Thioredoxin-1 (TRX1) in Saccharomyces cerevisiae

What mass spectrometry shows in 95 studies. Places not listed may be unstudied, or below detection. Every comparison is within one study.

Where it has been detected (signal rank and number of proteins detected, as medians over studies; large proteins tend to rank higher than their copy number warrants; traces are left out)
- colonies  no. 38 of 2500 (1 study)
- meiotic cells  no. 280 of 2600 (1 study)
- cultured cells  no. 340 of 2800 (88 studies, middle half 240 to 610)

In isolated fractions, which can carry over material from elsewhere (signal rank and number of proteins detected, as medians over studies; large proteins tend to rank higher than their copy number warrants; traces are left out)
- cultured cells, nucleus  no. 98 of 3300 (1 study)
- cultured cells, cytosol  no. 150 of 2600 (1 study)
- cultured cells, 12,000 g pellet  no. 300 of 3600 (1 study)
- cultured cells, 24,000 g pellet  no. 330 of 3400 (1 study)
- cultured cells, soluble fraction  no. 290 of 2700 (3 studies, 190 to 340)
- cultured cells, 6,000 g pellet  no. 420 of 4000 (1 study)
- cultured cells, 1,000 g pellet  no. 450 of 3900 (1 study)
- cultured cells, 3,000 g pellet  no. 450 of 3900 (1 study)
- cultured cells, 78,000 g pellet  no. 520 of 2800 (1 study)
- cultured cells, vacuoles  no. 460 of 2100 (1 study)
- cultured cells, insoluble fraction  no. 710 of 3000 (2 studies, 570 to 850)

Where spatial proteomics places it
- cytosol  yeast cells

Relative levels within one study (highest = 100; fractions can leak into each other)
- fractions of cultured cells: carbonate-washed membranes 100, whole 93, crude membranes 60, ER membranes, Rtn1 immunoisolation 46
- fractions of cultured cells: cytosol 100, 12,000 g pellet 27, 3,000 g pellet 25, 1,000 g pellet 24, down to 78,000 g pellet 10

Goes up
- Saccharomyces cerevisiae anchor-away strain cells; 42 °C for 30 min vs 25 °C, Hsf1-depleted Msn2/4-deleted cells: 1.6x (n=3)
- clarified lysate of Saccharomyces cerevisiae BY4742 cells from log-phase culture; desiccated and rehydrated soluble fraction vs total lysate: 2.3x (n=3)
- whole cells of Saccharomyces cerevisiae strain BY4741; oleate vs glucose as carbon source: 2.1x (n=4)

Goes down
- Saccharomyces cerevisiae cells; 37 °C for 60 min vs 25 °C, wild type: 1.9x (n=3)
- sucrose gradient fractions of formaldehyde-crosslinked cytoplasmic extracts from Saccharomyces cerevisiae BY4741 cells; 0.45 mM H2O2 (15 min) vs untreated, monosome fraction: 2.4x (n=4)
- exponentially growing Saccharomyces cerevisiae W303 cells in YEPD medium at 25 °C; ubc4 deletion vs wild type: 1.4x (n=3)
- Saccharomyces cerevisiae W303-derived yeast cells; pho81 deletion vs wild type, both under phosphate starvation: 1.8x (n=3)
- Saccharomyces cerevisiae W303-derived yeast cells; atg13 pho81 double deletion vs wild type, both under phosphate starvation: 1.7x (n=3)

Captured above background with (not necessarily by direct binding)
- streptavidin pull-downs from biotin-labelled Saccharomyces cerevisiae cells treated with rapamycin (200 ng/ml, 30 min); TurboID-V5-Rts3 vs TurboID-V5-Envy: 2x (n=3)